## LOC107943217 (Pectinesterase inhibitor) in Gossypium hirsutum

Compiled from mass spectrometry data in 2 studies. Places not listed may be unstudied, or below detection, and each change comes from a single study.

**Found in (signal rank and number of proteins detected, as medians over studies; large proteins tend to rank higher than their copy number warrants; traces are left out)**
  mature pollen — rank 120 of 4400 (1 study)
  pollen — rank 85 of 810 (1 study)
  pollen, binucleate microspore stage — rank 660 of 4500 (1 study)